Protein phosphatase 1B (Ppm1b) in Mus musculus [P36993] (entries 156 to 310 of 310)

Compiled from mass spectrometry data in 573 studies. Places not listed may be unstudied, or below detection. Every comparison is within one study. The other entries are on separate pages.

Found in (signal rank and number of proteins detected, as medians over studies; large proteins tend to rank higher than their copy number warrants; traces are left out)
- small cell lung cancer cells — no. 2400 of 5700 (1 study)
- hippocampus — no. 2300 of 4900 (27 studies, middle half 1900 to 2600)
- forebrain — no. 2800 of 7600 (1 study)
- cardiac outflow tract — no. 2600 of 6200 (1 study)
- hypothalamus — no. 2600 of 6200 (4 studies, 1200 to 3500)
- alveolar type 2 cells — no. 2000 of 3700 (1 study)
- glomeruli — no. 3300 of 9700 (1 study)
- gonadal white adipocytes — no. 2900 of 7600 (1 study)
- pancreas — no. 2900 of 7400 (2 studies, 2500 to 3300)
- cerebrospinal fluid — no. 1800 of 2800 (1 study)
- CLU177 cells — no. 2200 of 4100 (1 study)
- AML cells — no. 2600 of 5600 (1 study)
- bone marrow-derived macrophages — no. 2700 of 6200 (7 studies, 2200 to 3600)
- full-grown oocytes — no. 1900 of 3200 (2 studies, 1000 to 2900)
- cytotoxic T cells — no. 2800 of 6600 (5 studies, 2400 to 3100)
- pancreatic cancer cells — no. 2900 of 7100 (1 study)
- natural killer cells — no. 2400 of 4600 (1 study)
- right atrium — no. 2600 of 5500 (2 studies, 1600 to 3600)
- NSC-34 cells — no. 2800 of 6300 (1 study)
- cortical cultures (Mus musculus with Human alphaherpesvirus 1) — no. 2200 of 4100 (1 study)
- fibroblasts — no. 2800 of 6400 (2 studies, 2800 to 2900)
- mIMCD-3 cells — no. 2500 of 5100 (2 studies, 1900 to 3100)
- spermatocytes — no. 2900 of 7000 (1 study)
- forebrain excitatory neurons — no. 2400 of 4700 (1 study)
- cecum — no. 2300 of 4200 (1 study)
- podocytes — no. 3000 of 7400 (1 study)
- synovial fluid cells — no. 2000 of 3100 (1 study)
- activated B cells — no. 3100 of 7800 (2 studies, 2400 to 3900)
- peripheral nerve — no. 1900 of 2900 (1 study)
- thalamus — no. 3400 of 8800 (1 study)
- small intestine epithelium — no. 2500 of 4900 (1 study)
- Hepa 1-6 cells — no. 2800 of 6100 (2 studies, 1900 to 3700)
- macrophages — no. 2700 of 5500 (2 studies, 2300 to 3100)
- proximal colon — no. 2800 of 5900 (1 study)
- kidney tubules — no. 2800 of 6100 (2 studies, 2700 to 3000)
- C2C12 myotubes — no. 2200 of 3700 (4 studies, 1400 to 4600)
- peritoneal mast cells — no. 2500 of 4700 (1 study)
- N9 microglia — no. 2900 of 6300 (1 study)
- intestinal epithelial cells — no. 3100 of 7300 (1 study)
- cortex — no. 3000 of 6700 (1 study)
- cultured microglia — no. 3100 of 7000 (1 study)
- MutuDC cells — no. 3000 of 6400 (1 study)
- bone marrow pro/pre-B cells — no. 2400 of 4200 (1 study)
- GT1-7 cells — no. 2300 of 3700 (1 study)
- colon epithelial cells — no. 2900 of 5800 (4 studies, 1700 to 3100)
- distal colon — no. 2900 of 6000 (1 study)
- intestinal organoids — no. 2600 of 4600 (3 studies, 1800 to 3000)
- bone marrow-derived dendritic cells — no. 2100 of 3200 (1 study)
- spinal cord — no. 2200 of 3400 (4 studies, 1700 to 3200)
- colon epithelium (Mus musculus with Citrobacter rodentium) — no. 3100 of 6300 (1 study)
- blood progenitor cells — no. 3600 of 8300 (1 study)
- brainstem — no. 2800 of 5000 (2 studies, 2000 to 3500)
- Hoxb8 progenitor cells — no. 2700 of 4800 (1 study)
- ileum — no. 3100 of 6100 (1 study)
- immortalized bone marrow-derived macrophages — no. 2900 of 5100 (3 studies, 2400 to 3500)
- brain endothelial cells — no. 2900 of 4900 (2 studies, 2200 to 3500)
- preCFU-E bone marrow progenitors — no. 2700 of 4400 (1 study)
- cortical GFP-negative cells — no. 2800 of 4700 (1 study)
- BV-2 cells — no. 3200 of 6200 (3 studies, 3000 to 3600)
- preMegE bone marrow progenitors — no. 2700 of 4200 (1 study)
- naive CD4+ T cells — no. 2600 of 3800 (3 studies, 1800 to 2600)
- MEF cells — no. 3000 of 5100 (1 study)
- cortical cultures — no. 2800 of 4200 (1 study)
- Pfa1 cells — no. 2700 of 4100 (1 study)
- dentate gyrus — no. 2900 of 4700 (1 study)
- cortico-hippocampal neurons — no. 2600 of 3800 (1 study)
- spleen B cells — no. 3300 of 5900 (2 studies, 3100 to 3600)
- peritoneal exudate cells — no. 3000 of 4700 (1 study)
- Hoxb8-derived neutrophils — no. 2700 of 3900 (1 study)
- kidney glomerulus — no. 4200 of 8800 (1 study)
- peritoneal macrophages — no. 3700 of 6800 (1 study)
- spinal cord stem cell cultures — no. 3200 of 4900 (1 study)
- activated CD4+ T cells — no. 3100 of 4800 (1 study)
- splenic red pulp macrophages — no. 3600 of 6400 (1 study)
- T cells — no. 3600 of 6100 (3 studies, 2400 to 3900)
- neocortex — no. 3300 of 5100 (1 study)
- frontal cortex — no. 3400 of 5400 (2 studies, 2800 to 3900)
- skin fibroblasts — no. 3400 of 5400 (1 study)
- preosteoclasts — no. 3600 of 5600 (1 study)
- mammary xenograft tumor (Homo sapiens with Mus musculus) — no. 4300 of 8100 (1 study)
- hippocampal graft (Homo sapiens with Mus musculus) — no. 4200 of 7600 (1 study)
- LM3 cells — no. 3700 of 5800 (1 study)
- liver sinusoidal endothelial cells — no. 3900 of 6500 (1 study)
- forearm bone — no. 3900 of 6400 (1 study)
- spinal cord neural stem cells — no. 3700 of 5400 (1 study)
- femur — no. 4000 of 6200 (1 study)
- blood myeloid cells — no. 4100 of 6000 (1 study)
- pelvis — no. 4100 of 6100 (1 study)
- mini-oocytes — no. 4200 of 6000 (1 study)

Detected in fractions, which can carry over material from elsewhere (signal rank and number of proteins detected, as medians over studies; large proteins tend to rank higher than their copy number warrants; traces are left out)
- skeletal muscle, soluble fraction — no. 380 of 3100 (1 study)
- liver, post-nuclear supernatant — no. 440 of 3800 (1 study)
- retina photoreceptor segments, photoreceptor segments — no. 670 of 3000 (1 study)
- gastrocnemius muscle, soluble fraction — no. 820 of 4300 (1 study)
- retina outer nuclear layer, outer nuclear layer — no. 810 of 3200 (1 study)
- heart left ventricle, soluble fraction — no. 1000 of 3800 (1 study)
- cancer-associated fibroblasts, culture medium — no. 1000 of 3400 (1 study)
- bone marrow, cytoplasm — no. 1500 of 7300 (1 study)
- kidney, nuclear extract — no. 1500 of 7200 (1 study)
- liver, cytoplasm — no. 1600 of 6600 (1 study)
- liver, nuclear extract — no. 1800 of 6500 (1 study)
- hippocampus, cytosol — no. 2000 of 7800 (1 study)
- cerebral cortex, cytosol — no. 2200 of 8200 (1 study)

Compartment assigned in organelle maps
- cytosol — E14TG2a cells
- cytoplasm — liver

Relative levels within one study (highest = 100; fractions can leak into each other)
- left ventricle 100, right ventricle 81, left atrium 59, right atrium 43
- liver 100, kidney 65, brain 55
- skeletal muscle 100, muscle-tendon junction 81, tendon 35
- skeletal muscle 100, heart 95, gonadal adipose tissue 57, subcutaneous white adipose tissue 56, down to small intestine 28
- sciatic nerve 100, dorsal spinal cord 82, paw skin 54, dorsal root ganglion 36
- fractions of neural stem cells: cytosol 100, whole 55, nucleus 8

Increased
- RDEB vs wild type, 3-4 weeks old, in forepaws of mice: quantified only in RDEB 4 wk (n=3)
- LPS (6 h) vs untreated, in MARCKS knockout cells, in immortalized mouse macrophages with CRISPR MARCKS knockout: 2.8-fold (n=3)
- LPS (24 h) vs untreated, in MARCKS knockout cells, in immortalized mouse macrophages with CRISPR MARCKS knockout: 1.9-fold (n=3)
- young plasma sEV injection vs PBS injection, in kidney of 21-month-old male C57BL/6J mice: 1.3-fold (n=4)
- 4 weeks vs 1 week of age, in kidney of C57BL/6J mice: 1.5-fold (n=10)
- 4 weeks vs 1 week of age, in liver of C57BL/6J mice: 1.6-fold (n=10)
- postnatal day 5 vs day 2, in oocytes isolated from mouse ovaries: 2.8-fold (n=6)
- zygotene vs leptotene spermatocytes, in sorted male germ cells from mouse testis: 1.6-fold (n=3)
- early pachytene vs zygotene spermatocytes, in sorted male germ cells from mouse testis: 1.6-fold (n=3)

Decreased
- activated vs naive, in primary B cells from mouse lymph nodes: 1.9-fold (n=3)
- anti-CD40 + IL-4 (40 h) vs naive, in B cells purified from lymph nodes of adult C57BL/6 mice: 1.6-fold (n=3)
- anti-IgM + IL-4 (40 h) vs naive, in B cells purified from lymph nodes of adult C57BL/6 mice: 1.5-fold (n=3)
- CD3/CD28 stimulation for 48 h vs not stimulated, Foxk1 knockout, in CD8+ T cells from wild-type mice: 1.9-fold (n=4)
- wild-type C. rodentium-attached cells (6 dpi) vs uninfected, in EpCAM+ colonic epithelial cells sorted from distal colon of C57BL/6 mice: 2.2-fold (n=3)
- CRM12 C. rodentium-attached cells (6 dpi) vs uninfected, in EpCAM+ colonic epithelial cells sorted from distal colon of C57BL/6 mice: 2.1-fold (n=3)
- 72 h vs 0 h, in mouse embryonic stem cell-derived gastruloids: 1.6-fold (n=3)
- 96 h vs 0 h, in mouse embryonic stem cell-derived gastruloids: 1.7-fold (n=3)
- 120 h vs 0 h, in mouse embryonic stem cell-derived gastruloids: 1.7-fold (n=3)
- wild-type Citrobacter rodentium infection vs uninfected, in intestinal epithelial cells isolated from the colon of mice: 1.4-fold (n=2)
- osmotic stress (sucrose 450 mosm/L, 24 h) vs control medium, both mock transfected, in mouse embryonic fibroblast (MEF) cells: 1.7-fold (n=5)
- 4F mini-oocytes (day 21) vs in vivo fully grown oocytes, in oocyte-like cells (mini-oocytes) induced in culture from mouse embryonic stem cells vs fully grown oocytes collected from ovaries of mice: 2.1-fold (n=3)
- 24 h activation with anti-CD3/CD28 vs resting, young mice, in naive CD4+ T cells purified from spleens of mice: 1.8-fold (n=3)
- valinomycin vs vehicle, in mouse NIH-3T3 fibroblasts: 1.8-fold (n=3)
- postnatal day 21 vs day 15, in oocytes isolated from mouse ovaries: 1.5-fold (n=6)
- 24 h 2D culture of primary hepatocytes vs whole liver, in primary hepatocytes isolated from liver of adult male C57BL/6NTac mice and 2D-cultured vs liver of adult male C57BL/6NTac mice: 1.7-fold (n=8)
- activated (CD11a-positive) vs control (CD11a-negative) CD4+ T cells, in P2rx7 knockout mice, in flow-sorted splenic CD4+ T cells from Plasmodium chabaudi-infected mice at day 6 of infection: 2.9-fold (n=3)
- human aromatase overexpression (AROM+) vs wild type, in testis of 11-month-old male mice: 1.5-fold (n=3)
- Mov10l1 conditional knockout vs littermate control, in testes of adult mice: 1.7-fold (n=5)
- NHWD870 (4 mg/kg, 3 weeks) vs untreated, in testis of six-week-old male C57 mice: 1.3-fold (n=3)
- high-fat diet vs control diet, in visceral white adipose tissue of adult male C57BL/6 mice: 1.8-fold (n=6)
- high-fat diet in low responders vs control diet, in visceral white adipose tissue of adult male C57BL/6 mice: 1.8-fold (n=6)

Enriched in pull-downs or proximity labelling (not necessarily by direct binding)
- anti-ESRRB IP vs control antibody IP, asynchronous cells, in control-antibody and anti-ESRRB chromatin immunoprecipitates from crosslinked mouse E14 embryonic stem cells: 21-fold (n=3)
- HNF1B pull-down vs IgG control, in chromatin immunoprecipitates from formaldehyde-crosslinked kidney of C57BL/6N mice: 4.3-fold (n=4)

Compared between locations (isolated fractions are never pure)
- isolated brain endothelial cells vs full brain tissue, in Mus musculus: 2.9-fold lower (n=4)
- dorsal spinal cord vs dorsal root ganglia, in Mus musculus: 2.3-fold higher (n=6)
- left atrium vs left ventricle, in heart tissue of mice: 1.7-fold lower (n=3)
- liver vs brain, in Mus musculus: 1.8-fold higher (n=2)
- liver vs brain, in Mus musculus: 1.6-fold higher (n=2)
- lung vs liver, ZT10, in Mus musculus nuclear extract: 2.7-fold lower (n=3)
- nucleus vs whole cell input, in mouse neural stem cells: 6.7-fold lower (n=4)
- nucleus vs cytosol, in mouse neural stem cells: 12-fold lower (n=4)
- sorted mast cells vs total peritoneal exudate cells, in Mus musculus: 1.8-fold higher (n=6)
- right atrium vs right ventricle, in heart tissue of mice: 1.8-fold lower (n=3)
- tendon vs central muscle, in soleus muscle of mice, dissected into parts: 2.7-fold lower (n=4)
- tendon vs muscle-tendon junction, in soleus muscle of mice, dissected into parts: 2.4-fold lower (n=4)